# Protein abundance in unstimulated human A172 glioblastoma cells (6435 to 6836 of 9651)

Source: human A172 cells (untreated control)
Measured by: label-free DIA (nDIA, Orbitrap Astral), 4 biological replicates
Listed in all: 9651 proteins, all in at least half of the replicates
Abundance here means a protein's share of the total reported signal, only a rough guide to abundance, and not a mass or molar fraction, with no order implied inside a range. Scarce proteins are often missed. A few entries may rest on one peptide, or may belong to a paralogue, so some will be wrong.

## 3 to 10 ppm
ABCA3
ABCB8
ABHD4
ACP6
ACTR5
ADARB1
ADGRG1
ADNP2
AEBP2
AFF2
AFTPH
AGFG2
AKAP11
AMBRA1
AMIGO2
AMMECR1
ANKRD40CL
ANKRD44
AP5Z1
ARHGAP10
ARHGAP27
ARHGEF12
ARHGEF28
ARHGEF39
ARID4B
ARK2N
ARLN
ARNT
ASAP3
ASB1
ATF2
ATF6
ATP13A3
ATP8B2
ATP9B
AURKB
B4GALT3
B9D2
BAG1
BAP1
BBS2
BCHE
BLOC1S5
BRCA1
BTN2A1
BUB1
C14orf119
C15orf40
C1orf174
C1orf52
C5orf24
C9orf50
CASZ1
CBX2
CCDC102A
CCDC127
CCDC174
CCDC88C
CCND1
CCPG1
CD320
CDK11A
CDKN1A
CENPA
CENPK
CENPU
CEP170B
CEP350
CEP76
CEP85
CFAP410
CHKA
CLK3
CLN5
CLSPN
CMTR2
CNTRL
COL11A1
COL1A1
COQ10B
COX11
CRELD1
CROT
CRYL1
CTSH
CTSS
CUEDC2
CYB561D2
CYP2U1
CYTH1
DAAM1
DDX59
DENND4B
DENND6A
DEPDC7
DGKQ
DHDDS
DIPK1A
DLG5
DNASE1L1
DOCK4
DPP8
EAPP
EBAG9
EDIL3
EDRF1
EME1
ENGASE
EPHA4
EPHB1
EPPK1
ERCC6
ESPL1
EURL
EVI5
EVI5L
EXTL2
FAAP100
FAM210B
FAM98C
FANCB
FANCG
FASTKD1
FBXO11
FBXO4
FBXO9
FBXW5
FDX2
FEM1B
FERRY3
FIGNL1
FKBP7
FKRP
FPGT
FRA10AC1
GAGE2B/GAGE2D
GATA4
GDE1
GPAT4
GPATCH2
GPM6A
GPRC5B
GRB10
GTPBP8
HERC5
HIRA
HKDC1
HLA-E
HOXC8
HUS1
ICE1
IGSF3
IMPA2
IRF2
IRF9
ITPRIPL2
JADE1
JAM2
JMJD4
JMY
JUNB
KALRN
KANSL1
KAT8
KATNB1
KBTBD11
KCNAB2
KCT2
KCTD1
KDELR3
KDM1B
KIAA2013
KIFC3
KMT2D
KRIT1
KRT15
KRT23
KRT9
KXD1
L3MBTL2
LARP6
LDB1
LGMN
LHX9
LIN9
LMBRD2
LONRF2
LOX
LOXL1
LZTS1
MAFF
MALSU1
MAML1
MAP4K3
MAPKAP1
MAPKBP1
MARF1
MARS2
MBIP
MCRS1
MED13
MED27
MED28
MEIS2
MFHAS1
MND1
MT-CO3
MTFP1
MTHFR
MTO1
MTRES1
MTRR
MYO1B
NAA80
NARF
NBEAL2
NCALD
NCBP2AS2
NDUFAF6
NEIL2
NEK1
NFIB
NFKBIA
NFX1
NKIRAS1
NOMO1
NR1H2
NSMCE2
NSUN6
ORC1
ORC6
OSMR
OXTR
PALD1
PALM3
PAM
PAN2
PARP16
PAXIP1
PBLD
PCDHB14
PCDHB5
PCDHGC3
PCGF1
PCGF6
PCTP
PECR
PGGHG
PHACTR2
PHF10
PHF21A
PHYH
PIK3CB
PIP4P2
PLCXD3
PLEKHG2
POLD4
POLR2J
POM121
POTEF
PPCDC
PPP1R12B
PPP1R13B
PPP1R37
PPP2R5B
PRAG1
PRIMPOL
PROSER3
PRPF40B
PRR14
PTDSS2
PTK2B
PTPRJ
PTS
PTTG1
PWWP2A
PXK
PYROXD1
R3HCC1
RAD54B
RAP2C
RASA4B
RETREG1
RGS3
RHOB
RHOBTB3
RIC1
RLIG1
RNF169
RNF220
RNF34
RPAP2
RPP25
RPUSD3
RRAGC
RSBN1
SASH1
SDC2
SEC11C
SEPTIN1
SESTD1
SFT2D2
SGPP1
SH2B1
SH3BP5L
SHB
SIRPA
SKA2
SLC25A19
SLC25A46
SLC30A6
SLC6A6
SMG7
SMYD1
SNAP47
SNAPC4
SNX21
SNX25
SPATA33
SPINDOC
SPIRE1
SRD5A3
SRGAP1
ST13P5
STON1
STRADA
STX3
SYBU
SYNC
SYNE3
SYT11
TADA1
TADA3
TAF1
TAF1L
TAF3
TAF6L
TATDN3
TBCK
TDG
TECPR1
TENT2
THAP12
THAP4
TIMP3
TMCC2
TMED3
TMEM154
TMEM168
TMEM17
TMEM181
TMEM231
TMEM248
TMPPE
TNK2
TNRC6A
TP53
TPST2
TRIM14
TRIM72
TRPC4AP
TSKU
TSPAN14
TSPYL1
TTC7B
TTPAL
TUBG2
TUBGCP5
TUBGCP6
TXNRD3
UIMC1
ULK3
UQCC3
USP36
USP54
USP6NL
VARS2
WASH6P
WBP4
WDR37
WIPI1
WWP2
XPA
YBEY
ZBTB10
ZCCHC4
ZCRB1
ZDHHC3
ZFAND6
ZFYVE26
ZHX3
ZNF106
ZNF136
ZNF24
ZNF330
ZNF384
ZNF414
ZNF462
ZNF48
ZNF592
ZNF92
ZNHIT6